Cdh23 (Cadherin-23) in Mus musculus

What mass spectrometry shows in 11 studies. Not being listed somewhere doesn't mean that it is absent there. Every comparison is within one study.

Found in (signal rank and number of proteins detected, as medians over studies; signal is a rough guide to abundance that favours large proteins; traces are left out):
  hippocampal neurons; #2200 of 8000 (1 study)
  testis; #2400 of 7500 (2 studies, 1800 to 3100)
  cortical GFP-negative cells; #1900 of 3900 (2 studies, 1500 to 2200)
  heart; #3000 of 5900 (2 studies, 2300 to 3600)
  brain; #5000 of 8300 (2 studies, 3900 to 6200)

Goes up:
  macrophages differentiated in culture from mouse Hoxb8 progenitors with M-CSF; LPS (100 ng/ml, 24 h) vs untrained: 2.2x (n=4)
  macrophages differentiated in culture from mouse Hoxb8 progenitors with M-CSF; poly(I:C) (10 µg/ml, 24 h) vs untrained: 2.9x (n=4)

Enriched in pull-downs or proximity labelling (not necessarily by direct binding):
  streptavidin pull-downs from mouse embryonic stem cells stably expressing BirA* fusion proteins; BirA*-LSD1 pull-down vs BirA*-NLS, retinoic acid for 24 h: 2x (n=4)

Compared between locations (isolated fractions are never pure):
  Mus musculus; GFP-positive interneurons vs GFP-negative cells, both from sham mice: 1.6x higher (n=6)